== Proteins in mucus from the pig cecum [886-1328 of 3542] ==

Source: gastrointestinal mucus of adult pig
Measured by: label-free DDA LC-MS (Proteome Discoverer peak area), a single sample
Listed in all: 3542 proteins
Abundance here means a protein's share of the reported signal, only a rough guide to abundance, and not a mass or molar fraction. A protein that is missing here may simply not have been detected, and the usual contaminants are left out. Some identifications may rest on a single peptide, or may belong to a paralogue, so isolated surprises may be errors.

Rank	Gene name	Protein name	Share (ppm)
886	ELAVL1	ELAV-like protein	130
887	SLC44A4	Choline transporter-like protein 4	130
888	FUS	FUS RNA binding protein	130
889	ITGB4	Integrin subunit beta 4	130
890	AOC1	Diamine oxidase [copper-containing]	130
891	ACADM	Medium-chain-specific acyl-CoA dehydrogenase, mitochondrial	130
892	FARSA	Phenylalanine--tRNA ligase alpha subunit	130
893	NOP58	NOP58 ribonucleoprotein	130
894	CAPG	Capping actin protein, gelsolin like	130
895	SF3A1	Splicing factor 3a subunit 1	130
896	GSDMB	Gasdermin B	130
897	GNA13	G protein subunit alpha 13	120
898	AK2	Adenylate kinase 2, mitochondrial	120
899	LMAN2	Lectin, mannose binding 2	120
900	LIMA1	LIM domain and actin-binding protein 1	120
901	LTF	Lactotransferrin	120
902	CALU	Calumenin	120
903	ITGA3	Integrin subunit alpha 3	120
904	CAMK2G	Calcium/calmodulin dependent protein kinase II gamma	120
905	PPP1CB	Serine/threonine-protein phosphatase PP1-beta catalytic subunit	120
906	RBM14	RNA binding motif protein 14	120
907	PRKAR2A	cAMP-dependent protein kinase type II-alpha regulatory subunit	120
908	PSMD12	26S proteasome non-ATPase regulatory subunit 12	120
909	ANP32A	Acidic leucine-rich nuclear phosphoprotein 32 family member A	120
910	SLC44A1	Solute carrier family 44 member 1	120
911	CYP51A1	Lanosterol 14-alpha demethylase	120
912	USP9X	Putative ubiquitin carboxyl-terminal hydrolase FAF-X isoform 4	120
913	SND1	Staphylococcal nuclease and tudor domain containing 1	120
914	ERAP1	Aminopeptidase	120
915	PARK7	DJ-1 protein	120
916	KRAS	GTPase KRas isoform X2	120
917	TOMM40	Translocase of outer mitochondrial membrane 40	120
918	AP2B1	AP-2 complex subunit beta isoform b	120
919	MYO6	Unconventional myosin-VI	120
920	DDX19B	DEAD-box helicase 19B	120
921	AP2A1	AP-2 complex subunit alpha	120
922	DLST	Dihydrolipoyllysine-residue succinyltransferase component of 2-oxoglutarate dehydrogenase complex, mitochondrial	120
923	HM13	Histocompatibility minor 13	120
924	ESRP2	Epithelial splicing regulatory protein 2	120
925	GC	GC vitamin D binding protein	120
926	PSMB10	Proteasome subunit beta	120
927	RARS	Uncharacterized protein	120
928	TRADD	TNFRSF1A associated via death domain	120
929	RAB27A	Ras-related protein Rab-27A	120
930	UBE2L3	Ubiquitin-conjugating enzyme E2L 3	120
931	MYO5B	Uncharacterized protein	120
932	NDUFS8	NADH:ubiquinone oxidoreductase core subunit S8	120
933	ACSS2	Acetyl-coenzyme A synthetase, cytoplasmic isoform 1	120
934	MYOF	Myoferlin	120
935	PGM1	Phosphoglucomutase 1	120
936	CGN	Uncharacterized protein	120
937	PRDX5	Uncharacterized protein	120
938	ARL8A	ADP ribosylation factor like GTPase 8A	120
939	CASP6	Caspase 6	120
940	NOP56	NOP56 ribonucleoprotein	120
941	TLN2	Talin 2	120
942	CPNE3	Copine 3	120
943	NDUFB11	NADH:ubiquinone oxidoreductase subunit B11	120
944	SAMM50	SAMM50 sorting and assembly machinery component	120
945	FDFT1	Farnesyl-diphosphate farnesyltransferase 1	120
946	SEC61B	Protein transport protein Sec61 subunit beta	110
947	MGST2	Microsomal glutathione S-transferase 2	110
948	NUCB1	Nucleobindin 1	110
949	IFITM1	Interferon-induced transmembrane protein 1	110
950	PSMC3	Proteasome 26S subunit, ATPase 3	110
951	STAT3	Signal transducer and activator of transcription	110
952	DYNC1I2	WD_REPEATS_REGION domain-containing protein	110
953	LBR	Lamin-B receptor	110
954	NDUFS6	NADH dehydrogenase [ubiquinone] iron-sulfur protein 6, mitochondrial	110
955	LOC100513844	Glyco_tran_10_N domain-containing protein	110
956	CAPZB	F-actin-capping protein subunit beta	110
957	EXOG	Exo/endonuclease G	110
958	NUP210	Nucleoporin 210	110
959	SUPT16H	FACT complex subunit SPT16	110
960	BTF3	Transcription factor BTF3	110
961	SULT1B1	Sulfotransferase	110
962	ILVBL	Acetolactate synthase-like protein isoform X2	110
963	UGGT1	UDP-glucose glycoprotein glucosyltransferase 1	110
964	TMEM70	Transmembrane protein 70	110
965	GSTA1	Uncharacterized protein	110
966	P51781	Glutathione S-transferase alpha M14	110
967	ITIH2	Inter-alpha-trypsin inhibitor heavy chain H2	110
968	CCDC162P	DUF4549 domain-containing protein	110
969	G6PD	Glucose-6-phosphate dehydrogenase	110
970	ALDH1A2	Aldehyde dehydrogenase 1 family member A2	110
971	C1QBP	Complement C1q binding protein	110
972	UGP2	UTP--glucose-1-phosphate uridylyltransferase	110
973	SDC1	Syndecan 1	110
974	A0A287A2E2	Methyltransf_11 domain-containing protein	110
975	ELOC	Elongin C	110
976	MAN2A1	Alpha-mannosidase	110
977	OXA1L	OXA1L mitochondrial inner membrane protein	110
978	TRA2B	Transformer 2 beta homolog	110
979	SNRNP200	Small nuclear ribonucleoprotein U5 subunit 200	110
980	FKBP2	Uncharacterized protein	110
981	DNAJA1	DnaJ homolog subfamily A member 1 isoform 1	110
982	SEPTIN9	Septin 9	110
983	ESRP1	Epithelial splicing regulatory protein 1	110
984	FSCN1	Fascin	110
985	CFD	Complement factor D	110
986	PRMT1	Protein arginine methyltransferase 1	110
987	PSMC6	Proteasome 26S subunit, ATPase 6	110
988	PSMC2	AAA domain-containing protein	110
989	LMF2	Lipase maturation factor	110
990	A0A5G2RD63	Zinc finger protein 350	110
991	RUVBL2	RuvB like AAA ATPase 2	110
992	TXNRD1	Thioredoxin reductase 1, cytoplasmic	110
993	FBP2	Uncharacterized protein	110
994	CNP	2',3'-cyclic-nucleotide 3'-phosphodiesterase	110
995	MT-ND5	NADH-ubiquinone oxidoreductase chain 5	110
996	BZW1	Basic leucine zipper and W2 domain-containing protein 1	100
997	COPE	Coatomer subunit epsilon	100
998	C15orf48	Chromosome 15 open reading frame 48	100
999	PSMB3	Uncharacterized protein	100
1000	FDPS	Farnesyl diphosphate synthase	100
1001	ALDH1A3	Aldehyde dehydrogenase 1 family member A3	100
1002	C19orf10	Myeloid derived growth factor	100
1003	A0A287AP28	Ig-like domain-containing protein	100
1004	LOC100622780	Thymopoietin	100
1005	NDUFS7	Uncharacterized protein	100
1006	CHTOP	Chromatin target of PRMT1	100
1007	MICU2	Mitochondrial calcium uptake 2	100
1008	CHMP1A	Uncharacterized protein	100
1009	SPCS3	Signal peptidase complex subunit 3	100
1010	RAB2A	RAB2A, member RAS oncogene family	100
1011	RNPEP	Aminopeptidase B isoform a	100
1012	EIF3M	Eukaryotic translation initiation factor 3 subunit M	100
1013	EIF5	Uncharacterized protein	100
1014	MRPL12	Mitochondrial ribosomal protein L12	100
1015	SHMT1	Serine hydroxymethyltransferase 1	100
1016	SCFD1	Sec1 family domain containing 1	100
1017	PAK2	Non-specific serine/threonine protein kinase	100
1018	CALM3	Uncharacterized protein	100
1019	MRPS26	28S ribosomal protein S26, mitochondrial	100
1020	SI	Sucrase-isomaltase, intestinal	100
1021	NUCB2	Uncharacterized protein	100
1022	SMAP1	Small ArfGAP 1	100
1023	LOC100626015	Uncharacterized protein	100
1024	RAB14	Ras-related protein Rab-14	100
1025	GNB1	G protein subunit beta 1	100
1026	RAB3D	RAB3D, member RAS oncogene family	100
1027	SLC25A12	Solute carrier family 25 member 12	100
1028	GPNMB	Glycoprotein nmb	100
1029	MYO18A	Unconventional myosin-XVIIIa	100
1030	RAD23A	RAD23 homolog A, nucleotide excision repair protein	100
1031	ANPEP	Aminopeptidase	100
1032	SUN2	Sad1 and UNC84 domain containing 2	100
1033	TRIM25	Tripartite motif containing 25	99
1034	PPP1R8	Protein phosphatase 1 regulatory subunit 8	99
1035	cd74	CD74 antigen	99
1036	HPCAL1	Hippocalcin-like protein 1	99
1037	SURF1	SURF1-like protein	99
1038	PARP1	Poly [ADP-ribose] polymerase	98
1039	SMAP2	Small ArfGAP2	98
1040	CNPY2	Saposin B-type domain-containing protein	98
1041	SLC4A1	Anion exchange protein	98
1042	SNCG	Gamma-synuclein	98
1043	SSR4	Signal sequence receptor subunit 4	98
1044	MRPS28	28S ribosomal protein S28, mitochondrial	98
1045	NDUFS2	NADH:ubiquinone oxidoreductase core subunit S2	97
1046	GOLPH3	Golgi phosphoprotein 3	97
1047	AP1B1	AP complex subunit beta	97
1048	STK10	Serine/threonine kinase 10	97
1049	ARFIP1	ADP ribosylation factor interacting protein 1	97
1050	RPL34	Large ribosomal subunit protein eL34	97
1051	CHMP2A	Charged multivesicular body protein 2A	96
1052	SCP2	Uncharacterized protein	96
1053	CSNK2B	Casein kinase II subunit beta	96
1054	ACBD5	Acyl-CoA binding domain containing 5	96
1055	SHMT2	Serine hydroxymethyltransferase 2	96
1056	SPCS2	Signal peptidase complex subunit 2	96
1057	CP	Ceruloplasmin	96
1058	CPT2	Carn_acyltransf domain-containing protein	96
1059	DLD	Dihydrolipoyl dehydrogenase, mitochondrial	96
1060	STRAP	Serine/threonine kinase receptor associated protein	95
1061	CFB	Complement factor B	95
1062	ACTR1A	Actin related protein 1A	95
1063	MRPS12	28S ribosomal protein S12, mitochondrial	95
1064	DHX15	Pre-mRNA-splicing factor ATP-dependent RNA helicase DHX15	95
1065	MAGOH	Mago homolog, exon junction complex subunit	94
1066	SNRPA	U1 small nuclear ribonucleoprotein A	94
1067	DCTN1	CAP-Gly domain-containing protein	94
1068	LOC100739561	Glycerophosphodiester phosphodiesterase domain containing 1	93
1069	RAB4B	Uncharacterized protein	93
1070	RAB4A	RAB4A, member RAS oncogene family	93
1071	DDX23	DEAD-box helicase 23	93
1072	CD2AP	CD2-associated protein	93
1073	DKC1	Uncharacterized protein	93
1074	SEC23B	Protein transport protein SEC23	92
1075	RPS21	Small ribosomal subunit protein eS21	92
1076	ESYT1	Extended synaptotagmin 1	91
1077	UGT2A3	UDP-glucuronosyltransferase	91
1078	ACAD9	Acyl-CoA dehydrogenase family member 9	91
1079	NARS	Asparaginyl-tRNA synthetase	90
1080	PITPNA	Phosphatidylinositol transfer protein alpha	90
1081	NUP93	Nuclear pore complex protein Nup93	90
1082	NUP205	Nucleoporin 205	90
1083	GTF2I	General transcription factor IIi	89
1084	CFH	Uncharacterized protein	89
1085	RBM25	RNA binding motif protein 25	89
1086	VPS4B	Vacuolar protein sorting 4 homolog B	89
1087	GLG1	Golgi glycoprotein 1	89
1088	GRB2	Growth factor receptor bound protein 2	89
1089	PRPF40A	Pre-mRNA processing factor 40 homolog A	89
1090	HP1BP3	Heterochromatin protein 1 binding protein 3	88
1091	SRSF10	Serine and arginine rich splicing factor 10	88
1092	EIF3G	Eukaryotic translation initiation factor 3 subunit G	88
1093	PPP6C	Serine/threonine-protein phosphatase	88
1094	PSMD1	26S proteasome non-ATPase regulatory subunit 1	88
1095	CSNK2A1	Uncharacterized protein	88
1096	ARHGAP1	Rho GTPase activating protein 1	88
1097	GALNT8	Polypeptide N-acetylgalactosaminyltransferase	88
1098	GCLM	Glutamate--cysteine ligase regulatory subunit	88
1099	MRPS30	39S ribosomal protein S30, mitochondrial	88
1100	ATAD1	ATPase family AAA domain containing 1	88
1101	RRAS2	Uncharacterized protein	87
1102	EMC1	ER membrane protein complex subunit 1	87
1103	AACS	Acetoacetyl-CoA synthetase	87
1104	LRRFIP1	LRR binding FLII interacting protein 1	87
1105	LRRFIP2	LRR binding FLII interacting protein 2	87
1106	COX6B	Cytochrome c oxidase subunit 6B1	87
1107	MYO1B	Myosin IB	87
1108	ITGA2	Integrin subunit alpha 2	86
1109	REEP5	Receptor expression-enhancing protein	86
1110	LOC100624650	Large ribosomal subunit protein uL6	86
1111	SNRPA1	Small nuclear ribonucleoprotein polypeptide A'	85
1112	NIBAN2	Niban apoptosis regulator 2	85
1113	ANO10	Anoctamin	85
1114	RSU1	Ras suppressor protein 1	85
1115	F9	Coagulation factor IX	85
1116	PNLIPRP2	Triacylglycerol lipase	85
1117	EIF3D	Uncharacterized protein	85
1118	ACOT7	Acyl-CoA thioesterase 7	85
1119	LHPP	Phospholysine phosphohistidine inorganic pyrophosphate phosphatase	85
1120	SEC23A	Protein transport protein SEC23	85
1121	NCEH1	Neutral cholesterol ester hydrolase 1 isoform b	85
1122	HSDL1	Hydroxysteroid dehydrogenase like 1	85
1123	SSR1	Uncharacterized protein	84
1124	DNAJB1	J domain-containing protein	84
1125	MAP2K2	Uncharacterized protein	84
1126	TRIP12	Thyroid hormone receptor interactor 12	84
1127	YBX2	Y-box binding protein 2	84
1128	SLC9A3R1	Na(+)/H(+) exchange regulatory cofactor NHE-RF	84
1129	LONP1	Uncharacterized protein	84
1130	NCLN	Nicalin	84
1131	RRAS	RAS related	83
1132	FKBP8	Peptidylprolyl isomerase	83
1133	FERMT2	Fermitin family member 2	83
1134	XPO5	Exportin 5	83
1135	MT-ATP6	ATP synthase F(0) complex subunit a	82
1136	SCAMP3	Secretory carrier-associated membrane protein	82
1137	DHRS4	Dehydrogenase/reductase SDR family member 4	82
1138	PPP1CC	Serine/threonine-protein phosphatase	82
1139	DIABLO	Uncharacterized protein	82
1140	PGM2	Phosphoglucomutase 2	82
1141	CFL2	Cofilin-2	82
1142	EFHD1	EF-hand domain family member D1	81
1143	UCHL3	Ubiquitin carboxyl-terminal hydrolase	81
1144	PAK1	P21 (RAC1) activated kinase 1	81
1145	PSMD11	Proteasome 26S subunit, non-ATPase 11	81
1146	CD61	Integrin beta	81
1147	DDX1	DEAD-box helicase 1	81
1148	CHMP5	Uncharacterized protein	80
1149	RAB27B	RAB27B, member RAS oncogene family	80
1150	PSMD3	Proteasome 26S subunit, non-ATPase 3	80
1151	ACSS1	Acetyl-coenzyme A synthetase 2-like, mitochondrial isoform 1	79
1152	MCM4	DNA helicase	79
1153	NDUFB6	NADH dehydrogenase [ubiquinone] 1 beta subcomplex subunit 6	79
1154	SAR1A	Small COPII coat GTPase SAR1A	79
1155	YARS	Tyrosine--tRNA ligase	79
1156	HMGCL	3-hydroxy-3-methylglutaryl-CoA lyase	79
1157	DHFR	Dihydrofolate reductase	79
1158	C4A	Uncharacterized protein	79
1159	EIF2S3	Eukaryotic translation initiation factor 2 subunit 3	79
1160	ACTL6A	Actin like 6A	79
1161	RTN4	Reticulon 4	79
1162	HMGA1	High mobility group AT-hook 1	79
1163	SDCBP2	Syndecan binding protein 2	78
1164	TXNDC5	Thioredoxin domain containing 5	78
1165	EFHD2	Uncharacterized protein	78
1166	PML	Promyelocytic leukemia	78
1167	TOMM22	Uncharacterized protein	78
1168	WARS	Tryptophan--tRNA ligase, cytoplasmic	78
1169	FAM3C	Family with sequence similarity 3 member C	78
1170	SPTB	Spectrin beta, erythrocytic	78
1171	AKR1B1	Aldo-keto reductase family 1 member B1	78
1172	HCLS1	Hematopoietic cell-specific Lyn substrate 1	78
1173	SON	SON DNA binding protein	78
1174	TMED3	Transmembrane p24 trafficking protein 3	78
1175	SMC1A	Structural maintenance of chromosomes protein	78
1176	VPS35	Vacuolar protein sorting-associated protein 35	77
1177	OXCT1	Succinyl-CoA:3-ketoacid coenzyme A transferase 1, mitochondrial	77
1178	FAM83H	Family with sequence similarity 83 member H	77
1179	SLC4A4	Anion exchange protein	77
1180	LOC100524873	Cytochrome b-c1 complex subunit 6	77
1181	PSMA8	Proteasome subunit alpha type	77
1182	ARRB2	Arrestin beta 2	77
1183	S100A8	Protein S100	76
1184	MRPL9	Mitochondrial ribosomal protein L9	76
1185	ABHD6	Abhydrolase domain containing 6	76
1186	MRPS6	Uncharacterized protein	76
1187	KIF13A	Kinesin family member 13A	76
1188	COQ9	Coenzyme Q9	76
1189	F1SQI2	Uncharacterized protein	76
1190	MME	Neprilysin	76
1191	DSC2	Desmocollin 2	76
1192	POLR2A	DNA-directed RNA polymerase subunit	75
1193	FER1L6	Fer-1 like family member 6	75
1194	CHD4	Uncharacterized protein	75
1195	CLIC4	Chloride intracellular channel protein	75
1196	LSM6	LSM6 homolog, U6 small nuclear RNA and mRNA degradation associated	75
1197	AIMP2	Uncharacterized protein	75
1198	PDCD6	Programmed cell death 6	75
1199	UPF1	UPF1 RNA helicase and ATPase	75
1200	SF3B1	Splicing factor 3b subunit 1	75
1201	STUB1	STIP1 homology and U-box containing protein 1	75
1202	PPA2	Pyrophosphatase (inorganic) 2	75
1203	TOP2B	Uncharacterized protein	75
1204	S100A14	Protein S100-A14 isoform X1	75
1205	KDELR2	KDEL endoplasmic reticulum protein retention receptor 2	75
1206	EIF4E2	Eukaryotic translation initiation factor 4E family member 2	74
1207	NUDT21	Cleavage and polyadenylation specificity factor subunit 5	74
1208	ERGIC1	Endoplasmic reticulum-golgi intermediate compartment 1	74
1209	SLC9A3	Solute carrier family 9 member A3	74
1210	TMCO1	Calcium load-activated calcium channel	74
1211	RNH1	Ribonuclease inhibitor	74
1212	MCM5	Minichromosome maintenance complex component 5	74
1213	ACSL5	Acyl-CoA synthetase long chain family member 5	74
1214	PDXK	Pyridoxal kinase	74
1215	TOR1AIP1	Torsin 1A interacting protein 1	73
1216	ANO9	Anoctamin	73
1217	SORL1	Sortilin related receptor 1	73
1218	ATAD3A	ATPase family AAA domain containing 3A	73
1219	SMARCC2	SWI/SNF related, matrix associated, actin dependent regulator of chromatin subfamily c member 2	73
1220	SERPINC1	Uncharacterized protein	73
1221	DIAPH1	Diaphanous related formin 1	73
1222	TBCA	Tubulin-specific chaperone A	72
1223	ACOT4	Acyl-CoA thioesterase 4	72
1224	PTPN6	Protein tyrosine phosphatase non-receptor type 6	72
1225	GAR1	H/ACA ribonucleoprotein complex subunit	72
1226	A0A287A7S8	Ig-like domain-containing protein	72
1227	EHD1	EH domain containing 1	72
1228	FBL	Fibrillarin	72
1229	FLNC	Filamin C	72
1230	PGLYRP1	Peptidoglycan-recognition protein	72
1231	ASL	Uncharacterized protein	71
1232	PCCA	Propionyl-CoA carboxylase alpha chain, mitochondrial	71
1233	MGST1	Microsomal glutathione S-transferase 1	71
1234	MRPL20	39S ribosomal protein L20, mitochondrial isoform 1	71
1235	DNAJC11	DnaJ heat shock protein family (Hsp40) member C11	71
1236	CCAR2	DBC1 domain-containing protein	71
1237	YKT6	Uncharacterized protein	70
1238	CASP8	Caspase-8	70
1239	ECE2	26S proteasome non-ATPase regulatory subunit 2	70
1240	DHRS7B	Dehydrogenase/reductase 7B	69
1241	LGALS9	Galectin	69
1242	PSMC5	26S proteasome regulatory subunit 8	69
1243	TXNL1	Thioredoxin like 1	69
1244	SNRPD2	Small nuclear ribonucleoprotein Sm D2	69
1245	LASP1	LIM and SH3 domain protein 1	69
1246	AP2A2	AP-2 complex subunit alpha	69
1247	CTH	Cystathionine gamma-lyase	69
1248	CDK2	Cyclin dependent kinase 2	68
1249	TXNDC17	Thioredoxin domain containing 17	68
1250	ANKRD13A	Ankyrin repeat domain 13A	68
1251	RAB3B	RAB3B, member RAS oncogene family	68
1252	G3BP2	G3BP stress granule assembly factor 2	68
1253	TMED7	Transmembrane emp24 domain-containing protein 7	68
1254	SEPTIN2	Septin 2	68
1255	TJP2	Uncharacterized protein	68
1256	LAMP2	Uncharacterized protein	68
1257	FAM111B	Family with sequence similarity 111 member B	68
1258	TTLL12	Tubulin tyrosine ligase like 12	68
1259	RO60	Ro60, Y RNA binding protein	68
1260	CAPNS1	Calpain small subunit 1	68
1261	STARD10	StAR related lipid transfer domain containing 10	67
1262	VPS26A	VPS26, retromer complex component A	67
1263	SRC	Tyrosine-protein kinase	67
1264	NAA50	N(alpha)-acetyltransferase 50, NatE catalytic subunit	67
1265	DNAJC10	DnaJ heat shock protein family (Hsp40) member C10	67
1266	RSL1D1	Ribosomal L1 domain containing 1	67
1267	DYNC1LI1	Dynein light intermediate chain	67
1268	CCT7	T-complex protein 1 subunit eta	67
1269	SLC43A3	Solute carrier family 43 member 3	66
1270	OS9	OS9 endoplasmic reticulum lectin	66
1271	SRPRA	SRP receptor subunit alpha	66
1272	A0A286ZIM1	Ig-like domain-containing protein	66
1273	PLCB3	1-phosphatidylinositol 4,5-bisphosphate phosphodiesterase	66
1274	ATP6V1H	V-type proton ATPase subunit H	66
1275	LRBA	LPS responsive beige-like anchor protein	66
1276	DCTN2	Dynactin subunit 2	66
1277	VASP	Vasodilator stimulated phosphoprotein	66
1278	AP3M1	Adaptor related protein complex 3 subunit mu 1	66
1279	DCPS	m7GpppX diphosphatase	65
1280	UBA2	Uncharacterized protein	65
1281	RBBP4	Histone-binding protein RBBP4	65
1282	RBBP7	RB binding protein 7, chromatin remodeling factor	65
1283	GPS1	G protein pathway suppressor 1	65
1284	ERP44	Uncharacterized protein	65
1285	SH3GLB2	SH3 domain containing GRB2 like, endophilin B2	65
1286	RUVBL1	RuvB-like helicase	65
1287	TJP1	Tight junction protein 1	65
1288	ERO1B	Endoplasmic reticulum oxidoreductase 1 beta	65
1289	EIF2AK2	Eukaryotic translation initiation factor 2 alpha kinase 2	65
1290	NCKAP1	NCK associated protein 1	64
1291	SCARB2	Scavenger receptor class B member 2	64
1292	XPNPEP2	Xaa-Pro aminopeptidase 2	64
1293	GARS	Glycyl-tRNA synthetase	64
1294	LRPAP1	Alpha-2-macroglobulin receptor-associated protein	64
1295	MPP1	55 kDa erythrocyte membrane protein isoform 1	64
1296	HSDL2	Hydroxysteroid dehydrogenase like 2	64
1297	CRAT	Carnitine O-acetyltransferase	64
1298	FAM98A	Family with sequence similarity 98 member A	63
1299	HACD2	Very-long-chain (3R)-3-hydroxyacyl-CoA dehydratase	63
1300	SRP72	Signal recognition particle subunit SRP72	63
1301	CENPE	Centromere protein E	63
1302	PPP2R1B	Serine/threonine-protein phosphatase 2A 65 kDa regulatory subunit A beta isoform	63
1303	THRAP3	Thyroid hormone receptor associated protein 3	63
1304	LSP1	Lymphocyte specific protein 1	63
1305	CYFIP2	Cytoplasmic FMR1-interacting protein	63
1306	AHCYL2	Adenosylhomocysteinase like 2	63
1307	CTSW	Cathepsin W	63
1308	APEH	Acylamino-acid-releasing enzyme	63
1309	EEA1	Early endosome antigen 1	63
1310	NIPSNAP2	Nipsnap homolog 2	62
1311	A0A075B7J0	Ig-like domain-containing protein	62
1312	CLDN4	Claudin	62
1313	MRPL54	Mitochondrial ribosomal protein L54	62
1314	S100G	Protein S100-G	62
1315	NDUFA5	NADH:ubiquinone oxidoreductase subunit A5	62
1316	PIGG	Phosphatidylinositol glycan anchor biosynthesis class G	62
1317	SARS	Serine--tRNA ligase, cytoplasmic isoform a	62
1318	UFL1	Uncharacterized protein	62
1319	SLC3A2	Solute carrier family 3 member 2	62
1320	PSMC1	26S protease regulatory subunit 4	61
1321	EIF3L	Eukaryotic translation initiation factor 3 subunit L	61
1322	RANBP2	RAN binding protein 2	61
1323	SAFB2	Scaffold attachment factor B2	61
1324	FAM162A	Family with sequence similarity 162 member A	61
1325	VWA8	von Willebrand factor A domain containing 8	61
1326	ALAD	Delta-aminolevulinic acid dehydratase	61
1327	ITGA5	Integrin subunit alpha 5	61
1328	MAGT1	Magnesium transporter 1	61